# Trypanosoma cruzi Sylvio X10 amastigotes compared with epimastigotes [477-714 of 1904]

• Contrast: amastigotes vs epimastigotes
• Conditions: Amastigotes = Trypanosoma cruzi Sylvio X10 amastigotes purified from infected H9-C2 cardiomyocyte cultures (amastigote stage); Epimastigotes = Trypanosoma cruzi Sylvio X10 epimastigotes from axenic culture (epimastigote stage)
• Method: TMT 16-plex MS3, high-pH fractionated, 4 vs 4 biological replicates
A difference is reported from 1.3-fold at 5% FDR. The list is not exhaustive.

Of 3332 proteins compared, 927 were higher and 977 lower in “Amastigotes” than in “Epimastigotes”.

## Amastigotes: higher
non-specific serine/threonine protein kinase (C3747_112g146) [A0A2V2WIT5]: 3.8×, 4/4 agree; FYVE-type domain-containing protein (MOQ_000964) [K2PCN1]: 3.8×, 4/4 agree; Uncharacterized protein (ECC02_006509) [A0A7J6Y112]: 3.8×, 4/4 agree; Kinesin-like protein (TCDM_02185) [V5B6Q5]: 3.8×, 4/4 agree; Uncharacterized protein (C3747_10g482) [A0A2V2XEQ5]: 3.8×, 4/4 agree; Uncharacterized protein (C4B63_42g225) [A0A2V2V5R0]: 3.8×, 4/4 agree; Kinesin-like protein (C4B63_46g15) [A0A2V2V3P5]: 3.8×, 4/4 agree; Cilia- and flagella-associated protein 206 (TCDM_03454) [V5BJ09]: 3.7×, 4/4 agree; Pep3/Vps18/deep orange beta-propeller domain-containing protein (TCDM_09604) [V5BE49]: 3.7×, 4/4 agree; Zinc finger protein 2 (Tc00.1047053509231.39) [Q4D0S1]: 3.7×, 4/4 agree; Proteasome subunit beta (MOQ_001192) [K2NLJ5]: 3.7×, 4/4 agree; Uncharacterized protein (C4B63_319g2) [A0A2V2UGV0]: 3.7×, 3/3 agree; Dihydroorotate dehydrogenase (fumarate) (C4B63_31g265) [A0A2V2VAX6]: 3.7×, 4/4 agree; dolichyl-diphosphooligosaccharide--protein glycotransferase (C4B63_15g15) [A0A2V2VM99]: 3.7×, 4/4 agree; Protein transport protein Sec13 (TCDM_00420) [V5BBN7]: 3.7×, 4/4 agree; ubiquitinyl hydrolase 1 (C4B63_2g4) [A0A2V2W0Y7]: 3.6×, 4/4 agree; GRAM domain-containing protein (TCDM_07814) [V5D9R6]: 3.6×, 4/4 agree; ABC transporter (TCDM_08331) [V5BCE1]: 3.6×, 4/4 agree; Kinetoplast DNA-associated protein, putative (Tc00.1047053509793.30) [Q4CY62]: 3.6×, 4/4 agree; Putative Ubiquitin-like modifier-activating enzyme ATG7 (C4B63_391g13) [A0A2V2ULC2]: 3.6×, 4/4 agree; 40S ribosomal protein S12 (Tc00.1047053503395.50) [Q4CSL1]: 3.6×, 4/4 agree; Importin 1 (TCDM_03362) [V5BTG7]: 3.6×, 4/4 agree; Uncharacterized protein (C3747_220g69) [A0A2V2VT18]: 3.6×, 4/4 agree; Putative transportin2-like protein (C4B63_150g39) [A0A2V2V3S9]: 3.6×, 4/4 agree; Uncharacterized protein (TCDM_14492) [V5BV99]: 3.6×, 4/4 agree; FYVE-type domain-containing protein (C4B63_396g13) [A0A2V2UJV0]: 3.6×, 4/4 agree; D-isomer specific 2-hydroxyacid dehydrogenase-protein (TCDM_03589) [V5BIV9]: 3.5×, 4/4 agree; Putative heat shock protein 70 (C3747_108g91) [A0A2V2WFB2]: 3.5×, 4/4 agree; DNA-(apurinic or apyrimidinic site) endonuclease (C3747_6g520) [A0A2V2XNX7]: 3.5×, 4/4 agree.
V-type proton ATPase subunit G (C3747_21g16) [A0A2V2UYC0]: 3.5×, 4/4 agree; Hemagluttinin family protein (ECC02_003022) [A0A7J6YCJ6]: 3.5×, 4/4 agree; Uncharacterized protein (C4B63_2g223) [A0A2V2W4Y9]: 3.4×, 4/4 agree; MORN repeat-containing protein (Tc00.1047053506475.40) [Q4DS47]: 3.4×, 4/4 agree; Uncharacterized protein (Tc00.1047053509339.10) [Q4CLB1]: 3.4×, 4/4 agree; Flagellar calcium-binding 24 kDa protein (C4B63_35g78) [A0A2V2V8Y7]: 3.4×, 4/4 agree; Aspartate aminotransferase, mitochondrial, putative (MOQ_000380) [K2MVW9]: 3.4×, 3/3 agree; Putative serine/threonine protein phosphatase (C4B63_18g133) [A0A2V2VJY3]: 3.4×, 4/4 agree; FYVE-type domain-containing protein (C4B63_80g30) [A0A2V2UV01]: 3.4×, 4/4 agree; Calcium motive P-type ATPase (TCDM_07968) [V5BHZ2]: 3.4×, 4/4 agree; Citrate synthase (C4B63_4g184) [A0A2V2VYV2]: 3.4×, 4/4 agree; U6 snRNA-associated Sm-like protein LSm5p (TCDM_14199) [V5BX96]: 3.4×, 4/4 agree; Splicing factor PTSR1 interacting protein (C3747_282g12) [A0A2V2VCC9]: 3.3×, 4/4 agree; AP-4 complex subunit epsilon (C4B63_18g30) [A0A2V2VLG4]: 3.3×, 4/4 agree; PDZ domain-containing protein (C4B63_212g15) [A0A2V2UK26]: 3.3×, 4/4 agree; Cytochrome c oxidase assembly factor, putative (Tc00.1047053506649.50) [Q4DE34]: 3.3×, 4/4 agree; Uncharacterized protein (ECC02_008192) [A0A7J6XWQ7]: 3.3×, 4/4 agree; Cyclic nucleotide-binding domain-containing protein (C3747_193g39) [A0A2V2W2M7]: 3.3×, 4/4 agree; Uncharacterized protein (C3747_130g53) [A0A2V2WB96]: 3.3×, 2/2 agree; EF-hand domain-containing protein (C4B63_2g767) [A0A2V2W1E0]: 3.3×, 4/4 agree; Putative splicing factor TSR1 (C4B63_45g133) [A0A2V2V3L3]: 3.3×, 4/4 agree; Flagellum-adhesion glycoprotein (TCDM_03244) [V5BP43]: 3.3×, 4/4 agree; Histone H4 (C3747_143g101) [A0A2V2UPG1]: 3.3×, 4/4 agree; RRM domain-containing protein (C3747_140g67) [A0A2V2W9G5]: 3.3×, 4/4 agree; Kinesin-like protein (C4B63_16g330) [A0A2V2VLA9]: 3.3×, 4/4 agree; Aminopeptidase (TCDM_05225) [V5BNS5]: 3.3×, 4/4 agree; Retrotransposon hot spot (RHS) protein (TCDM_13461) [V5AN81]: 3.2×, 4/4 agree; Putative aldehyde dehydrogenase (C3747_155g13) [A0A2V2W7J0]: 3.2×, 4/4 agree; Uncharacterized protein (TCDM_02626) [V5BLL9]: 3.2×, 4/4 agree.
Mitochondrial RNA binding complex 1 subunit (Tc00.1047053504045.120) [Q4D9S4]: 3.2×, 4/4 agree; Coatomer subunit beta' (TCDM_07381) [V5AUU0]: 3.2×, 4/4 agree; AMMECR1 domain-containing protein (C3747_12g40) [A0A2V2VKH3]: 3.2×, 4/4 agree; Translation initiation factor beta propellor-like domain-containing protein (TCDM_06177) [V5BCM0]: 3.2×, 4/4 agree; Dynamin (TCDM_00247) [V5DTS8]: 3.2×, 4/4 agree; Uncharacterized protein (C4B63_56g151) [A0A2V2UZE7]: 3.2×, 4/4 agree; Putative endoplasmic reticulum oxidoreductin (C4B63_55g166) [A0A2V2V2W3]: 3.2×, 4/4 agree; Trichohyalin (MOQ_006436) [K2MVM4]: 3.2×, 4/4 agree; Putative ras-related protein RAB1A (C4B63_45g134) [A0A2V2V7W0]: 3.2×, 4/4 agree; Uncharacterized protein (C4B63_98g2) [A0A2V2UVB8]: 3.2×, 4/4 agree; FYVE, RhoGEF and PH domain-containing protein 2 (TCDM_02356) [V5B6H7]: 3.2×, 4/4 agree; Cilia- and flagella-associated protein 58 central coiled coil domain-containing protein (TCDM_12448) [V5A873]: 3.2×, 3/3 agree; ATP-dependent Clp protease subunit (TCDM_09350) [V5AQ73]: 3.2×, 4/4 agree; Cysteine dioxygenase (TCDM_01935) [V5BT74]: 3.2×, 4/4 agree; Putative syntaxin (C4B63_10g516) [A0A2V2VU10]: 3.1×, 4/4 agree; Putative 14-3-3 protein 1 (C4B63_39g344) [A0A2V2VCY5]: 3.1×, 4/4 agree; Survival motor neuron Tudor domain-containing protein (C4B63_148g29) [A0A2V2UNS7]: 3.1×, 4/4 agree; Putative synaptotagmin (C4B63_4g354) [A0A2V2VYT6]: 3.1×, 4/4 agree; Uncharacterized protein (TCDM_00263) [V5C206]: 3.1×, 4/4 agree; Uncharacterized protein (ECC02_001029) [A0A7J6YGW2]: 3.1×, 4/4 agree; Ubiquitin-like domain-containing protein (ECC02_000533) [A0A7J6YIL2]: 3.1×, 4/4 agree; Uncharacterized protein (C4B63_2g1634c) [A0A2V2W249]: 3.1×, 4/4 agree; Adenylate kinase 5 (AdK5) [Q6QT31]: 3.1×, 4/4 agree; Mucin-associated surface protein (MASP) (Tc00.1047053507641.50) [Q4DYS2]: 3.1×, 4/4 agree; Present in the outer mitochondrial membrane proteome 6 (C4B63_2g209) [A0A2V2W1P0]: 3.1×, 4/4 agree; Serine/threonine-protein phosphatase (C3747_137g71) [A0A2V2WA81]: 3.1×, 4/4 agree; MIF4G domain-containing protein (TCDM_03132) [V5DL88]: 3.1×, 4/4 agree; GTP-binding nuclear protein (Tc00.1047053509455.80) [Q4DIB9]: 3×, 4/4 agree; J domain-containing protein (C4B63_24g304) [A0A2V2VHG2]: 3×, 4/4 agree.
Putative inosine-guanine nucleoside hydrolase (C3747_35g119) [A0A2V2X131]: 3×, 4/4 agree; MsrB domain-containing protein (C3747_10g640) [A0A2V2XEB8]: 3×, 4/4 agree; Inosine/uridine-preferring nucleoside hydrolase domain-containing protein (Tc00.1047053508919.50) [Q4DL78]: 3×, 4/4 agree; Protein transport protein SEC23 (C4B63_21g264) [A0A2V2VGU1]: 3×, 4/4 agree; Putative retrotransposon hot spot (RHS) protein (C3747_481g9) [A0A2V2UVY7]: 3×, 4/4 agree; Uncharacterized protein (C3747_100g81) [A0A2V2WG44]: 3×, 4/4 agree; Nucleoporin NSP1-like C-terminal domain-containing protein (TCDM_04830) [V5BFE8]: 3×, 4/4 agree; Syntaxin, putative (Tc00.1047053508465.120) [Q4DHU5]: 3×, 4/4 agree; Dynein assembly factor with WD repeat domains 1 (Tc00.1047053509563.30) [Q4D008]: 3×, 4/4 agree; Putative ADP-ribosylation factor-like 2, arl2 (C3747_70g81) [A0A2V2WP05]: 3×, 4/4 agree; Nudix hydrolase domain-containing protein (Tc00.1047053506821.100) [Q4DNN5]: 2.9×, 4/4 agree; Putative Nudix hydrolase 2 (C4B63_128g56) [A0A2V2USQ0]: 2.9×, 4/4 agree; (d)CMP kinase (C4B63_11g25) [A0A2V2VQN2]: 2.9×, 4/4 agree; peptidylprolyl isomerase (MIP) [A0A0H4SL42]: 2.9×, 4/4 agree; Golgi/lysosome glycoprotein, putative (Tc00.1047053511391.180) [Q4DU57]: 2.9×, 4/4 agree; Letm1 RBD domain-containing protein (C4B63_43g160) [A0A2V2V793]: 2.9×, 4/4 agree; ATP synthase subunit gamma, mitochondrial (C4B63_43g126) [A0A2V2VAZ5]: 2.9×, 4/4 agree; Trichohyalin, putative (Tc00.1047053511805.20) [Q4CQV5]: 2.9×, 4/4 agree; fructose-bisphosphatase (C4B63_38g47) [A0A2V2VB75]: 2.9×, 4/4 agree; Uncharacterized protein (TCDM_13998) [V5BAT7]: 2.9×, 4/4 agree; 50S ribosomal protein L7Ae, putative (Tc00.1047053507053.10) [Q4DTK4]: 2.9×, 3/3 agree; Putative G5-interacting protein (C4B63_186g10) [A0A2V2URZ8]: 2.9×, 4/4 agree; adenylate cyclase (C4B63_14g12) [A0A2V2VQH8]: 2.9×, 3/3 agree; Uncharacterized protein (C4B63_31g99) [A0A2V2VD44]: 2.9×, 4/4 agree; RNA helicase (TCDM_00773) [V5C0I9]: 2.9×, 4/4 agree; Basal body component (TCDM_09536) [V5B9Q6]: 2.9×, 4/4 agree; NUC153 domain-containing protein (C4B63_63g58) [A0A2V2UXQ2]: 2.9×, 4/4 agree; Histone H2A (C3747_23g159) [A0A2V2UZ68]: 2.9×, 4/4 agree; glutaryl-CoA dehydrogenase (ETF) (C4B63_58g67) [A0A2V2V240]: 2.8×, 4/4 agree.
Uncharacterized protein (TCDM_04890) [V5BJT9]: 2.8×, 4/4 agree; TOG domain-containing protein (TCDM_01419) [V5BYW3]: 2.8×, 4/4 agree; Hook complex protein, conserved (TCDM_04083) [V5B297]: 2.8×, 4/4 agree.

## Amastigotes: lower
Putative cell cycle sequence binding phosphoprotein (RBP33) (C4B63_338g16) [A0A2V2UKK9]: 3.9×, 4/4 agree; Squalene synthase (Tc00.1047053507897.20) [Q4CXF7]: 3.9×, 4/4 agree; 40S ribosomal protein S8 (C4B63_32g234) [A0A2V2VG33]: 3.9×, 4/4 agree; Protein MAK16 homolog (C4B63_293g10) [A0A2V2UID2]: 3.8×, 3/3 agree; 40S ribosomal protein S14 (C3747_104g663c) [A0A2V2VW15]: 3.8×, 4/4 agree; Putative Mitochondrial ribosomal protein S18 (C3747_57g66) [A0A2V2WV26]: 3.8×, 3/3 agree; Putative Midasin (C4B63_22g288) [A0A2V2VGG2]: 3.8×, 4/4 agree; 60S ribosomal protein L35, putative (Tc00.1047053509979.90) [Q4E2E0]: 3.8×, 3/3 agree; 40S ribosomal protein S25 (TCDM_14375) [V5BRV7]: 3.8×, 4/4 agree; Exonuclease domain-containing protein (TCDM_10211) [V5B841]: 3.8×, 4/4 agree; Uncharacterized protein (TCDM_09282) [V5AQC4]: 3.8×, 2/2 agree; 60S ribosomal protein L12, putative (Tc00.1047053511071.171) [Q4DHZ9]: 3.7×, 4/4 agree; Present in the outer mitochondrial membrane proteome 25 (C3747_47g47) [A0A2V2WXD0]: 3.7×, 4/4 agree; Cytochrome c oxidase assembly protein COX19 (C4B63_4g3069c) [A0A2V2VY90]: 3.7×, 3/3 agree; Uncharacterized protein (Tc00.1047053506315.20) [Q4D7A3]: 3.7×, 3/3 agree; Double RNA binding domain protein 9 (C4B63_2g96) [A0A2V2W150]: 3.7×, 4/4 agree; Uncharacterized protein (TCDM_07553) [V5B9S2]: 3.7×, 4/4 agree; SET domain-containing protein (TCDM_00269) [V5C212]: 3.7×, 3/3 agree; Ribosomal protein L15 (C4B63_233g19) [A0A2V2UK10]: 3.7×, 3/3 agree; Cytochrome c oxidase assembly protein PET191 (Tc00.1047053508257.204) [Q4DX37]: 3.7×, 4/4 agree; Putative cation transporter (C4B63_4g560) [A0A2V2VY69]: 3.7×, 2/2 agree.
Ribosomal protein L30 ferredoxin-like fold domain-containing protein (TCDM_13936) [V5BIB2]: 3.7×, 3/3 agree; Heat shock 70 kDa protein (TCDM_01297) [V5BUG8]: 3.7×, 3/3 agree; EF-hand domain-containing protein (TCDM_08354) [V5D8G2]: 3.7×, 2/2 agree; Malic enzyme (C4B63_28g106) [A0A2V2VF21]: 3.7×, 4/4 agree; ADP/ATP translocase (C4B63_52g33) [A0A2V2V1J9]: 3.7×, 3/3 agree; Putative oxidoreductase (C4B63_16g317) [A0A2V2VLP3]: 3.7×, 3/3 agree; Putative formin homology 2 (FH2) domain protein (C4B63_87g26) [A0A2V2UWW5]: 3.6×, 4/4 agree; AB hydrolase-1 domain-containing protein (TCDM_00679) [V5BBC2]: 3.6×, 4/4 agree; Prefoldin subunit 2 (TCDM_14024) [V5DJI3]: 3.6×, 4/4 agree; Putative Archaic translocase of outer membrane 11 kDa subunit (C4B63_84g81) [A0A2V2UTW4]: 3.6×, 2/2 agree; Uncharacterized protein (Tc00.1047053511385.100) [Q4DKG7]: 3.6×, 4/4 agree; Uncharacterized protein (Tc00.1047053510885.30) [Q4DP55]: 3.6×, 3/3 agree; Large ribosomal subunit protein mL46 (C3747_10g335) [A0A2V2XGE3]: 3.6×, 3/3 agree; Putative pumilio/PUF RNA binding protein 7 (C4B63_148g34) [A0A2V2UMX5]: 3.6×, 3/3 agree; Rhodanese domain-containing protein (C3747_161g23) [A0A2V2W617]: 3.6×, 4/4 agree; RNA helicase (C4B63_128g49) [A0A2V2UQA8]: 3.6×, 4/4 agree; Putative mitochondrial carrier protein (C3747_2g300) [A0A2V2XMF2]: 3.6×, 4/4 agree; Serine hydroxymethyltransferase (C4B63_52g157) [A0A2V2V108]: 3.5×, 4/4 agree; Chaperone DnaJ protein, putative (Tc00.1047053510575.200) [Q4DLU9]: 3.5×, 4/4 agree; Putative Mitochondrial SSU ribosomal protein (C4B63_2g442) [A0A2V2W5G6]: 3.5×, 4/4 agree; Putative acyl-CoA binding protein (C4B63_122g18) [A0A2V2UUB9]: 3.5×, 3/3 agree.
protein-tyrosine-phosphatase (C4B63_9g219) [A0A2V2VSW2]: 3.5×, 4/4 agree; 40S ribosomal protein S24 (Tc00.1047053507681.150) [Q4DW38]: 3.4×, 4/4 agree; Centrosomal protein POC5 (TCDM_04763) [V5BK99]: 3.4×, 3/3 agree; Uncharacterized protein (ECC02_005982) [A0A7J6Y3B3]: 3.4×, 4/4 agree; urocanate hydratase (C4B63_11g40) [A0A2V2VR98]: 3.4×, 4/4 agree; J domain-containing protein (C4B63_61g96) [A0A2V2UZ30]: 3.4×, 4/4 agree; RNA cytidine acetyltransferase (C4B63_25g234) [A0A2V2VDR0]: 3.4×, 3/3 agree; Present in the outer mitochondrial membrane proteome 10 (C4B63_5g352) [A0A2V2VXJ3]: 3.4×, 4/4 agree; PRA1 family protein (Tc00.1047053509213.50) [Q4DGY3]: 3.4×, 2/2 agree; Translation elongation factor KOW-like domain-containing protein (C4B63_11g79) [A0A2V2VSD6]: 3.4×, 3/3 agree; Putative prefoldin (C4B63_76g30) [A0A2V2UYM4]: 3.4×, 4/4 agree; Putative retrotransposon hot spot (RHS) protein (C4B63_30g291) [A0A2V2VDC4]: 3.3×, 4/4 agree; Frag1/DRAM/Sfk1 family (C3747_1g478) [A0A2V2XRD0]: 3.3×, 4/4 agree; Uncharacterized protein (C4B63_34g366) [A0A2V2V912]: 3.3×, 3/3 agree; Eukaryotic translation initiation factor 3 subunit a (MOQ_000399) [K2NIZ2]: 3.3×, 3/3 agree; Trafficking protein particle complex subunit (C4B63_147g59) [A0A2V2UR81]: 3.3×, 4/4 agree; Nuclear segregation protein (TCDM_00418) [V5BS50]: 3.3×, 4/4 agree; Uncharacterized protein (TCDM_07242) [V5BAG5]: 3.3×, 3/3 agree; Methyltransferase (Tc00.1047053510055.60) [Q4DMN3]: 3.3×, 4/4 agree; Guanine nucleotide-binding protein-like 3 N-terminal domain-containing protein (C4B63_4g419) [A0A2V2VYT9]: 3.3×, 2/2 agree; Pyridoxal phosphate homeostasis protein (C4B63_16g163) [A0A2V2VLN7]: 3.3×, 4/4 agree.
serine O-acetyltransferase (C3747_63g35) [A0A2V2WQV0]: 3.3×, 4/4 agree; Aspartate aminotransferase (C4B63_54g69) [A0A2V2V3D7]: 3.3×, 4/4 agree; Bifunctional dihydrofolate reductase-thymidylate synthase (C4B63_30g231) [Q8T5T8]: 3.2×, 4/4 agree; Putative 60S ribosomal protein L30 (C3747_62g760c) [A0A2V2V6P5]: 3.2×, 4/4 agree; PA domain-containing protein (TCDM_14413) [V5BWL6]: 3.2×, 3/3 agree; Putative cation-transporting ATPase (C3747_199g4) [A0A2V2VYP4]: 3.2×, 3/3 agree; Mevalonate kinase (C4B63_44g211) [A0A2V2V4U4]: 3.2×, 4/4 agree; Putative 40S ribosomal protein S5 (C3747_172g31) [A0A2V2W4S3]: 3.2×, 4/4 agree; Peroxisomal membrane protein PEX14 (TCDM_04247) [V5BHE6]: 3.2×, 4/4 agree; Hslvu proteolytic protein (ECC02_008601) [A0A7J6XVJ5]: 3.2×, 4/4 agree; Ribosomal protein L35A, putative (Tc00.1047053506559.470) [Q4E581]: 3.2×, 4/4 agree; Peptidase T, putative (Tc00.1047053506513.110) [Q4DPI6]: 3.2×, 3/3 agree; Eukaryotic translation initiation factor 3 subunit L (TCDM_01223) [V5BV76]: 3.2×, 4/4 agree; Uncharacterized protein (C3747_60g169) [A0A2V2WRR4]: 3.2×, 4/4 agree; IQ calmodulin-binding motif containing protein (C4B63_137g9) [A0A2V2UUN3]: 3.2×, 2/2 agree; CRAL-TRIO domain-containing protein (TCDM_00135) [V5BCV8]: 3.2×, 4/4 agree; Putative zinc finger protein 2 (C4B63_148g35) [A0A2V2US95]: 3.2×, 4/4 agree; Dynein heavy chain (C4B63_18g172) [A0A2V2VK90]: 3.2×, 3/3 agree; Putative mitochondrial intermediate peptidase (C3747_19g162) [A0A2V2XAR4]: 3.1×, 4/4 agree; C3H1-type domain-containing protein (Tc00.1047053511815.50) [Q4DJA0]: 3.1×, 3/3 agree; Uncharacterized protein (ECC02_006724) [A0A7J6Y2D2]: 3.1×, 4/4 agree.
Uncharacterized protein (C4B63_304g12) [A0A2V2ULC8]: 3.1×, 3/3 agree; Large ribosomal subunit protein bL20c (C3747_76g227) [A0A2V2WP85]: 3.1×, 4/4 agree; Multifunctional fusion protein (C4B63_47g111) [A0A2V2V9D2]: 3.1×, 4/4 agree; SURF1-like protein (TCDM_07735) [V5BIC3]: 3.1×, 4/4 agree; DUF2817 domain-containing protein (Tc00.1047053509065.90) [Q4DHE8]: 3.1×, 3/3 agree; Putative trans-sialidase, Group II (C4B63_91g81) [A0A2V2UT09]: 3.1×, 3/3 agree; glutamine--fructose-6-phosphate transaminase (isomerizing) (TCDM_01902) [V5DPM3]: 3.1×, 4/4 agree; ER membrane protein complex subunit 1 (TCDM_02452) [V5BW22]: 3.1×, 4/4 agree; RNA-binding protein, putative (Tc00.1047053510149.140) [Q4DHQ1]: 3.1×, 4/4 agree; Uncharacterized protein (C3747_26g205) [A0A2V2XB70]: 3.1×, 3/3 agree; AAA ATPase (TCDM_05753) [V5BI42]: 3.1×, 4/4 agree; Acyl carrier protein (C3747_258g25) [A0A2V2VL43]: 3.1×, 4/4 agree; Uncharacterized protein (Tc00.1047053506739.40) [Q4DRR8]: 3×, 3/3 agree; CSD domain-containing protein (Tc00.1047053508965.70) [Q4DL89]: 3×, 3/3 agree; Phosphoglycerate kinase (TCDM_04469) [V5BGD8]: 3×, 3/3 agree; CAAX prenyl protease (C3747_1g395) [A0A2V2XN30]: 3×, 4/4 agree; Thioesterase domain-containing protein (C4B63_58g137) [A0A2V2UZ38]: 3×, 2/2 agree; Putative 60S ribosomal protein L6 (C4B63_295g27) [A0A2V2UMY7]: 3×, 4/4 agree; Cytochrome b5 heme-binding domain-containing protein (C4B63_83g64) [A0A2V2UX97]: 3×, 4/4 agree; Aldo/keto reductase (C4B63_207g13) [A0A2S1JL46]: 3×, 4/4 agree; Putative transcription modulator/accessory protein (C3747_43g99) [A0A2V2X039]: 3×, 4/4 agree.
Copper homeostasis protein cutC homolog (TCDM_00901) [V5BAW8]: 3×, 3/3 agree; Pyrroline-5-carboxylate reductase (TCDM_02525) [V5BVR2]: 3×, 4/4 agree; Phosphatidylinositol-4-phosphate 5-kinase related (ECC02_005623) [A0A7J6Y3R5]: 3×, 4/4 agree; Leucine-rich repeat protein (LRRP) (Tc00.1047053511857.10) [Q4D5V8]: 3×, 4/4 agree; RING-type domain-containing protein (TCDM_01472) [V5BYZ6]: 3×, 4/4 agree; RNA helicase (C4B63_7g282) [A0A2V2VUW4]: 3×, 3/3 agree; Mak10 subunit (TCDM_09229) [V5D6H5]: 3×, 4/4 agree; Uncharacterized protein (C4B63_293g3) [A0A2V2UIC3]: 3×, 2/2 agree; PH domain-containing protein (Tc00.1047053507991.40) [Q4DJF5]: 3×, 4/4 agree; Protein phosphatase 2C (TCDM_01110) [V5BZP6]: 3×, 2/2 agree; RNA ligase (ATP) (Tc00.1047053511585.20) [Q4E180]: 3×, 4/4 agree; Uncharacterized protein (TCDM_14439) [V5B330]: 2.9×, 4/4 agree; Uncharacterized protein (Tc00.1047053507035.120) [Q4DNL4]: 2.9×, 3/3 agree; Arginine N-methyltransferase, putative (Tc00.1047053508593.110) [Q4DMV7]: 2.9×, 4/4 agree.